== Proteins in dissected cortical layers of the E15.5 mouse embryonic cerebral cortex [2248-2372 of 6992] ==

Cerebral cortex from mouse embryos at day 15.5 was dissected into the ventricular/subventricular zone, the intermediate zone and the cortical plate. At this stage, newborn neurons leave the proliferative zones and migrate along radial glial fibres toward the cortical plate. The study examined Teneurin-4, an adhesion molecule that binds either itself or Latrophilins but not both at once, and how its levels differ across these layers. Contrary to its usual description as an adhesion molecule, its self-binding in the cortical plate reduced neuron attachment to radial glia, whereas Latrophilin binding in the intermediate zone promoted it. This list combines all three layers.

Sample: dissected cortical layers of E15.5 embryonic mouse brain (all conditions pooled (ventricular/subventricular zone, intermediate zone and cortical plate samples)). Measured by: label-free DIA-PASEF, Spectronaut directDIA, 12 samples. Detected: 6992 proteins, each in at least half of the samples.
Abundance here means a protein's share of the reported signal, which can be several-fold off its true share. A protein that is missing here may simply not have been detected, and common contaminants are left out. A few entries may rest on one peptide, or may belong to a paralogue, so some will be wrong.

{"rank": 2248, "gene": "Igf1r", "accession": "Q60751", "name": "Insulin-like growth factor 1 receptor", "share (ppm)": 57, "seen in": "12/12"}
{"rank": 2249, "gene": "Tmem11", "accession": "Q8BK08", "name": "Transmembrane protein 11, mitochondrial", "share (ppm)": 57, "seen in": "12/12"}
{"rank": 2250, "gene": "Xrcc6", "accession": "P23475", "name": "X-ray repair cross-complementing protein 6", "share (ppm)": 57, "seen in": "12/12"}
{"rank": 2251, "gene": "Calb2", "accession": "Q08331", "name": "Calretinin", "share (ppm)": 57, "seen in": "12/12"}
{"rank": 2252, "gene": "Rdh11", "accession": "Q9QYF1", "name": "Retinol dehydrogenase 11", "share (ppm)": 57, "seen in": "12/12"}
{"rank": 2253, "gene": "Ntrk3", "accession": "Q6VNS1", "name": "NT-3 growth factor receptor", "share (ppm)": 57, "seen in": "12/12"}
{"rank": 2254, "gene": "Klc4", "accession": "Q9DBS5", "name": "Kinesin light chain 4", "share (ppm)": 57, "seen in": "12/12"}
{"rank": 2255, "gene": "Igbp1", "accession": "Q61249", "name": "Immunoglobulin-binding protein 1", "share (ppm)": 57, "seen in": "12/12"}
{"rank": 2256, "gene": "Sec61a1", "accession": "P61620", "name": "Protein transport protein Sec61 subunit alpha isoform 1", "share (ppm)": 57, "seen in": "12/12"}
{"rank": 2257, "gene": "Larp1", "accession": "Q6ZQ58", "name": "La-related protein 1", "share (ppm)": 57, "seen in": "12/12"}
{"rank": 2258, "gene": "Rnaseh2a", "accession": "Q9CWY8", "name": "Ribonuclease H2 subunit A", "share (ppm)": 57, "seen in": "12/12"}
{"rank": 2259, "gene": "Adar", "accession": "Q99MU3", "name": "Double-stranded RNA-specific adenosine deaminase", "share (ppm)": 57, "seen in": "12/12"}
{"rank": 2260, "gene": "Czib", "accession": "Q8BHG2", "name": "CXXC motif containing zinc binding protein", "share (ppm)": 57, "seen in": "12/12"}
{"rank": 2261, "gene": "Dnm1", "accession": "P39053", "name": "Dynamin-1", "share (ppm)": 57, "seen in": "12/12"}
{"rank": 2262, "gene": "Elavl2", "accession": "B1AXZ4", "name": "ELAV-like protein", "share (ppm)": 57, "seen in": "12/12"}
{"rank": 2263, "gene": "Emc7", "accession": "Q9EP72", "name": "Endoplasmic reticulum membrane protein complex subunit 7", "share (ppm)": 57, "seen in": "12/12"}
{"rank": 2264, "gene": "Pdhx", "accession": "Q8BKZ9", "name": "Pyruvate dehydrogenase protein X component, mitochondrial", "share (ppm)": 57, "seen in": "12/12"}
{"rank": 2265, "gene": "Plp2", "accession": "Q9R1Q7", "name": "Proteolipid protein 2", "share (ppm)": 57, "seen in": "12/12"}
{"rank": 2266, "gene": "Gyg1", "accession": "Q9R062", "name": "Glycogenin-1", "share (ppm)": 56, "seen in": "12/12"}
{"rank": 2267, "gene": "Pcyt1b", "accession": "Q811Q9", "name": "Choline-phosphate cytidylyltransferase B", "share (ppm)": 56, "seen in": "12/12"}
{"rank": 2268, "gene": "Hddc2", "accession": "Q3SXD3", "name": "5'-deoxynucleotidase HDDC2", "share (ppm)": 56, "seen in": "12/12"}
{"rank": 2269, "gene": "Osgep", "accession": "A0A0R4J1Y3", "name": "Probable tRNA N6-adenosine threonylcarbamoyltransferase", "share (ppm)": 56, "seen in": "12/12"}
{"rank": 2270, "gene": "Hectd1", "accession": "F8WIE5", "name": "HECT-type E3 ubiquitin transferase", "share (ppm)": 56, "seen in": "12/12"}
{"rank": 2271, "gene": "Sh3pxd2b", "accession": "A2AAY5", "name": "SH3 and PX domain-containing protein 2B", "share (ppm)": 56, "seen in": "12/12"}
{"rank": 2272, "gene": "Bcar1", "accession": "Q61140", "name": "Breast cancer anti-estrogen resistance protein 1", "share (ppm)": 56, "seen in": "12/12"}
{"rank": 2273, "gene": "Strip1", "accession": "Q8C079", "name": "Striatin-interacting protein 1", "share (ppm)": 56, "seen in": "12/12"}
{"rank": 2274, "gene": "Crebbp", "accession": "A0A0U1RQB6", "name": "Histone acetyltransferase", "share (ppm)": 56, "seen in": "12/12"}
{"rank": 2275, "gene": "Sestd1", "accession": "Q80UK0", "name": "SEC14 domain and spectrin repeat-containing protein 1", "share (ppm)": 56, "seen in": "12/12"}
{"rank": 2276, "gene": "Igf2bp2", "accession": "Q5SF07", "name": "Insulin-like growth factor 2 mRNA-binding protein 2", "share (ppm)": 56, "seen in": "12/12"}
{"rank": 2277, "gene": "Gemin4", "accession": "Q6P6L6", "name": "Gem (Nuclear organelle) associated protein 4", "share (ppm)": 56, "seen in": "12/12"}
{"rank": 2278, "gene": "Ncdn", "accession": "Q9Z0E0", "name": "Neurochondrin", "share (ppm)": 56, "seen in": "12/12"}
{"rank": 2279, "gene": "Uba3", "accession": "Q8C878", "name": "NEDD8-activating enzyme E1 catalytic subunit", "share (ppm)": 56, "seen in": "12/12"}
{"rank": 2280, "gene": "Igsf8", "accession": "Q8R366", "name": "Immunoglobulin superfamily member 8", "share (ppm)": 56, "seen in": "12/12"}
{"rank": 2281, "gene": "Tmem30a", "accession": "Q8VEK0", "name": "Cell cycle control protein 50A", "share (ppm)": 56, "seen in": "12/12"}
{"rank": 2282, "gene": "Ehd2", "accession": "Q8BH64", "name": "EH domain-containing protein 2", "share (ppm)": 56, "seen in": "12/12"}
{"rank": 2283, "gene": "Poldip3", "accession": "Q8BG81", "name": "Polymerase delta-interacting protein 3", "share (ppm)": 56, "seen in": "12/12"}
{"rank": 2284, "gene": "Fryl", "accession": "F8VQ05", "name": "FRY-like transcription coactivator", "share (ppm)": 56, "seen in": "12/12"}
{"rank": 2285, "gene": "Mtor", "accession": "Q9JLN9", "name": "Serine/threonine-protein kinase mTOR", "share (ppm)": 56, "seen in": "12/12"}
{"rank": 2286, "gene": "Plpp3", "accession": "Q99JY8", "name": "Phospholipid phosphatase 3", "share (ppm)": 56, "seen in": "12/12"}
{"rank": 2287, "gene": "Rbm27", "accession": "Q5SFM8", "name": "RNA-binding protein 27", "share (ppm)": 56, "seen in": "12/12"}
{"rank": 2288, "gene": "Serpini1", "accession": "O35684", "name": "Neuroserpin", "share (ppm)": 56, "seen in": "12/12"}
{"rank": 2289, "gene": "Acap2", "accession": "Q6ZQK5", "name": "Arf-GAP with coiled-coil, ANK repeat and PH domain-containing protein 2", "share (ppm)": 56, "seen in": "12/12"}
{"rank": 2290, "gene": "Pes1", "accession": "Q9EQ61", "name": "Pescadillo homolog", "share (ppm)": 56, "seen in": "12/12"}
{"rank": 2291, "gene": "Dnal1", "accession": "Q05A62", "name": "Dynein axonemal light chain 1", "share (ppm)": 56, "seen in": "12/12"}
{"rank": 2292, "gene": "Mthfd1l", "accession": "Q3V3R1", "name": "Monofunctional C1-tetrahydrofolate synthase, mitochondrial", "share (ppm)": 56, "seen in": "12/12"}
{"rank": 2293, "gene": "Tax1bp3", "accession": "Q9DBG9", "name": "Tax1-binding protein 3", "share (ppm)": 56, "seen in": "12/12"}
{"rank": 2294, "gene": "Ap1s1", "accession": "P61967", "name": "AP-1 complex subunit sigma-1A", "share (ppm)": 55, "seen in": "12/12"}
{"rank": 2295, "gene": "Pelp1", "accession": "Q9DBD5", "name": "Proline-, glutamic acid- and leucine-rich protein 1", "share (ppm)": 55, "seen in": "12/12"}
{"rank": 2296, "gene": "Tmem167a", "accession": "Q9CR64", "name": "Protein kish-A", "share (ppm)": 55, "seen in": "12/12"}
{"rank": 2297, "gene": "Tjp1", "accession": "B9EHJ3", "name": "Tight junction protein ZO-1", "share (ppm)": 55, "seen in": "12/12"}
{"rank": 2298, "gene": "Ubl5", "accession": "Q9EPV8", "name": "Ubiquitin-like protein 5", "share (ppm)": 55, "seen in": "12/12"}
{"rank": 2299, "gene": "Hint2", "accession": "Q9D0S9", "name": "Adenosine 5'-monophosphoramidase HINT2", "share (ppm)": 55, "seen in": "12/12"}
{"rank": 2300, "gene": "Ube2d1", "accession": "P61080", "name": "Ubiquitin-conjugating enzyme E2 D1", "share (ppm)": 55, "seen in": "12/12"}
{"rank": 2301, "gene": "Rab8a", "accession": "P55258", "name": "Ras-related protein Rab-8A", "share (ppm)": 55, "seen in": "12/12"}
{"rank": 2302, "gene": "Mecr", "accession": "Q9DCS3", "name": "Enoyl-[acyl-carrier-protein] reductase, mitochondrial", "share (ppm)": 55, "seen in": "12/12"}
{"rank": 2303, "gene": "Afg3l1", "accession": "Q920A7", "name": "Mitochondrial inner membrane m-AAA protease component AFG3L1", "share (ppm)": 55, "seen in": "12/12"}
{"rank": 2304, "gene": "Zc3h14", "accession": "Q8BJ05", "name": "Zinc finger CCCH domain-containing protein 14", "share (ppm)": 55, "seen in": "12/12"}
{"rank": 2305, "gene": "Brsk2", "accession": "Q69Z98", "name": "Serine/threonine-protein kinase BRSK2", "share (ppm)": 55, "seen in": "12/12"}
{"rank": 2306, "gene": "Vps50", "accession": "Q8CI71", "name": "Syndetin", "share (ppm)": 55, "seen in": "12/12"}
{"rank": 2307, "gene": "Hspa14", "accession": "Q99M31", "name": "Heat shock 70 kDa protein 14", "share (ppm)": 55, "seen in": "12/12"}
{"rank": 2308, "gene": "Fxyd6", "accession": "Q9D164", "name": "FXYD domain-containing ion transport regulator 6", "share (ppm)": 55, "seen in": "12/12"}
{"rank": 2309, "gene": "Akt1", "accession": "P31750", "name": "RAC-alpha serine/threonine-protein kinase", "share (ppm)": 55, "seen in": "12/12"}
{"rank": 2310, "gene": "Tbc1d17", "accession": "Q8BYH7", "name": "TBC1 domain family member 17", "share (ppm)": 55, "seen in": "12/12"}
{"rank": 2311, "gene": "Natd1", "accession": "Q9DBW3", "name": "Protein NATD1", "share (ppm)": 55, "seen in": "12/12"}
{"rank": 2312, "gene": "Pigs", "accession": "Q6PD26", "name": "GPI-anchor transamidase component PIGS", "share (ppm)": 55, "seen in": "12/12"}
{"rank": 2313, "gene": "Gpx4", "accession": "O70325", "name": "Phospholipid hydroperoxide glutathione peroxidase GPX4", "share (ppm)": 55, "seen in": "12/12"}
{"rank": 2314, "gene": "Nit2", "accession": "Q9JHW2", "name": "Omega-amidase NIT2", "share (ppm)": 55, "seen in": "12/12"}
{"rank": 2315, "gene": "Dhx30", "accession": "Q99PU8", "name": "ATP-dependent RNA helicase DHX30", "share (ppm)": 55, "seen in": "12/12"}
{"rank": 2316, "gene": "2210010C04Rik", "accession": "Q9CPN9", "name": "RIKEN cDNA 2210010C04 gene", "share (ppm)": 55, "seen in": "12/12"}
{"rank": 2317, "gene": "Ccdc6", "accession": "D3YZP9", "name": "Coiled-coil domain-containing protein 6", "share (ppm)": 55, "seen in": "12/12"}
{"rank": 2318, "gene": "Grk2", "accession": "Q99MK8", "name": "Beta-adrenergic receptor kinase 1", "share (ppm)": 55, "seen in": "12/12"}
{"rank": 2319, "gene": "Sema5a", "accession": "Q62217", "name": "Semaphorin-5A", "share (ppm)": 55, "seen in": "10/12"}
{"rank": 2320, "gene": "Bphl", "accession": "Q8R164", "name": "Serine hydrolase BPHL", "share (ppm)": 55, "seen in": "12/12"}
{"rank": 2321, "gene": "Thoc1", "accession": "Q8R3N6", "name": "THO complex subunit 1", "share (ppm)": 55, "seen in": "12/12"}
{"rank": 2322, "gene": "Vps28", "accession": "Q9D1C8", "name": "Vacuolar protein sorting-associated protein 28 homolog", "share (ppm)": 55, "seen in": "12/12"}
{"rank": 2323, "gene": "Nup43", "accession": "P59235", "name": "Nucleoporin Nup43", "share (ppm)": 55, "seen in": "12/12"}
{"rank": 2324, "gene": "Cops8", "accession": "Q8VBV7", "name": "COP9 signalosome complex subunit 8", "share (ppm)": 55, "seen in": "12/12"}
{"rank": 2325, "gene": "Phf3", "accession": "B2RQG2", "name": "PHD finger protein 3", "share (ppm)": 54, "seen in": "12/12"}
{"rank": 2326, "gene": "Pef1", "accession": "Q8BFY6", "name": "Peflin", "share (ppm)": 54, "seen in": "12/12"}
{"rank": 2327, "gene": "Dnajc3", "accession": "Q91YW3", "name": "DnaJ homolog subfamily C member 3", "share (ppm)": 54, "seen in": "12/12"}
{"rank": 2328, "gene": "Bclaf1", "accession": "Q8K019", "name": "Bcl-2-associated transcription factor 1", "share (ppm)": 54, "seen in": "12/12"}
{"rank": 2329, "gene": "Gabarapl1", "accession": "Q8R3R8", "name": "Gamma-aminobutyric acid receptor-associated protein-like 1", "share (ppm)": 54, "seen in": "12/12"}
{"rank": 2330, "gene": "Dvl3", "accession": "Q61062", "name": "Segment polarity protein dishevelled homolog DVL-3", "share (ppm)": 54, "seen in": "12/12"}
{"rank": 2331, "gene": "Atf7ip", "accession": "Q7TT18", "name": "Activating transcription factor 7-interacting protein 1", "share (ppm)": 54, "seen in": "12/12"}
{"rank": 2332, "gene": "Dctn4", "accession": "Q8CBY8", "name": "Dynactin subunit 4", "share (ppm)": 54, "seen in": "12/12"}
{"rank": 2333, "gene": "Ppp5c", "accession": "Q60676", "name": "Serine/threonine-protein phosphatase 5", "share (ppm)": 54, "seen in": "12/12"}
{"rank": 2334, "gene": "Golt1b", "accession": "Q9CR60", "name": "Vesicle transport protein GOT1B", "share (ppm)": 54, "seen in": "12/12"}
{"rank": 2335, "gene": "Wdr70", "accession": "Q3TWF6", "name": "WD repeat-containing protein 70", "share (ppm)": 54, "seen in": "12/12"}
{"rank": 2336, "gene": "Clpx", "accession": "Q9JHS4", "name": "ATP-dependent clpX-like chaperone, mitochondrial", "share (ppm)": 54, "seen in": "12/12"}
{"rank": 2337, "gene": "Fam50a", "accession": "Q9WV03", "name": "Protein FAM50A", "share (ppm)": 54, "seen in": "12/12"}
{"rank": 2338, "gene": "Wasl", "accession": "Q91YD9", "name": "Actin nucleation-promoting factor WASL", "share (ppm)": 54, "seen in": "12/12"}
{"rank": 2339, "gene": "Cdk5", "accession": "P49615", "name": "Cyclin-dependent kinase 5", "share (ppm)": 54, "seen in": "12/12"}
{"rank": 2340, "gene": "Mcam", "accession": "Q8R2Y2", "name": "Cell surface glycoprotein MUC18", "share (ppm)": 54, "seen in": "12/12"}
{"rank": 2341, "gene": "Vps51", "accession": "Q3UVL4", "name": "Vacuolar protein sorting-associated protein 51 homolog", "share (ppm)": 54, "seen in": "12/12"}
{"rank": 2342, "gene": "Camsap2", "accession": "Q8C1B1", "name": "Calmodulin-regulated spectrin-associated protein 2", "share (ppm)": 54, "seen in": "12/12"}
{"rank": 2343, "gene": "Prpf39", "accession": "E9QJV4", "name": "Pre-mRNA-processing factor 39", "share (ppm)": 54, "seen in": "12/12"}
{"rank": 2344, "gene": "Gba1", "accession": "P17439", "name": "Lysosomal acid glucosylceramidase", "share (ppm)": 54, "seen in": "12/12"}
{"rank": 2345, "gene": "Pkn1", "accession": "P70268", "name": "Serine/threonine-protein kinase N1", "share (ppm)": 54, "seen in": "12/12"}
{"rank": 2346, "gene": "Zmat2", "accession": "Q9CPW7", "name": "Zinc finger matrin-type protein 2", "share (ppm)": 54, "seen in": "12/12"}
{"rank": 2347, "gene": "Myh3", "accession": "P13541", "name": "Myosin-3", "share (ppm)": 54, "seen in": "12/12"}
{"rank": 2348, "gene": "Dhx57", "accession": "Q6P5D3", "name": "Putative ATP-dependent RNA helicase DHX57", "share (ppm)": 54, "seen in": "12/12"}
{"rank": 2349, "gene": "Ubxn4", "accession": "A0A0R4J078", "name": "UBX domain-containing protein 4", "share (ppm)": 54, "seen in": "12/12"}
{"rank": 2350, "gene": "Asf1a", "accession": "Q9CQE6", "name": "Histone chaperone ASF1A", "share (ppm)": 54, "seen in": "12/12"}
{"rank": 2351, "gene": "Lamtor3", "accession": "O88653", "name": "Ragulator complex protein LAMTOR3", "share (ppm)": 54, "seen in": "12/12"}
{"rank": 2352, "gene": "Qtrt1", "accession": "Q9JMA2", "name": "Queuine tRNA-ribosyltransferase catalytic subunit 1", "share (ppm)": 54, "seen in": "12/12"}
{"rank": 2353, "gene": "Nup35", "accession": "Q8R4R6", "name": "Nucleoporin NUP35", "share (ppm)": 53, "seen in": "12/12"}
{"rank": 2354, "gene": "Mrpl22", "accession": "Q8BU88", "name": "Large ribosomal subunit protein uL22m", "share (ppm)": 53, "seen in": "12/12"}
{"rank": 2355, "gene": "Rsrc2", "accession": "S4R2L4", "name": "Arginine/serine-rich coiled-coil protein 2", "share (ppm)": 53, "seen in": "12/12"}
{"rank": 2356, "gene": "Lsm12", "accession": "Q9D0R8", "name": "Protein LSM12", "share (ppm)": 53, "seen in": "12/12"}
{"rank": 2357, "gene": "Amz2", "accession": "Q400C8", "name": "Archaemetzincin-2", "share (ppm)": 53, "seen in": "12/12"}
{"rank": 2358, "gene": "Lsm14a", "accession": "Q8K2F8", "name": "Protein LSM14 homolog A", "share (ppm)": 53, "seen in": "12/12"}
{"rank": 2359, "gene": "Osbpl2", "accession": "Q8BX94", "name": "Oxysterol-binding protein-related protein 2", "share (ppm)": 53, "seen in": "12/12"}
{"rank": 2360, "gene": "Eif2b5", "accession": "Q8CHW4", "name": "Translation initiation factor eIF2B subunit epsilon", "share (ppm)": 53, "seen in": "12/12"}
{"rank": 2361, "gene": "Rabggta", "accession": "Q9JHK4", "name": "Geranylgeranyl transferase type-2 subunit alpha", "share (ppm)": 53, "seen in": "12/12"}
{"rank": 2362, "gene": "2410002F23Rik", "accession": "Q3TE80", "name": "RIKEN cDNA 2410002F23 gene", "share (ppm)": 53, "seen in": "12/12"}
{"rank": 2363, "gene": "Arf6", "accession": "P62331", "name": "ADP-ribosylation factor 6", "share (ppm)": 53, "seen in": "12/12"}
{"rank": 2364, "gene": "Zyx", "accession": "Q62523", "name": "Zyxin", "share (ppm)": 53, "seen in": "12/12"}
{"rank": 2365, "gene": "Eif2b1", "accession": "Q99LC8", "name": "Translation initiation factor eIF2B subunit alpha", "share (ppm)": 53, "seen in": "12/12"}
{"rank": 2366, "gene": "Dynlt1", "accession": "P51807", "name": "Dynein light chain Tctex-type 1", "share (ppm)": 53, "seen in": "12/12"}
{"rank": 2367, "gene": "Ppm1a", "accession": "P49443", "name": "Protein phosphatase 1A", "share (ppm)": 53, "seen in": "12/12"}
{"rank": 2368, "gene": "Nln", "accession": "Q91YP2", "name": "Neurolysin, mitochondrial", "share (ppm)": 53, "seen in": "12/12"}
{"rank": 2369, "gene": "Aldh5a1", "accession": "Q8BWF0", "name": "Succinate-semialdehyde dehydrogenase, mitochondrial", "share (ppm)": 53, "seen in": "12/12"}
{"rank": 2370, "gene": "Ap1s2", "accession": "Q9DB50", "name": "AP-1 complex subunit sigma-2", "share (ppm)": 53, "seen in": "12/12"}
{"rank": 2371, "gene": "Pnpla8", "accession": "Q8K1N1", "name": "Calcium-independent phospholipase A2-gamma", "share (ppm)": 53, "seen in": "12/12"}
{"rank": 2372, "gene": "Hypk", "accession": "Q9CR41", "name": "Huntingtin-interacting protein K", "share (ppm)": 53, "seen in": "12/12"}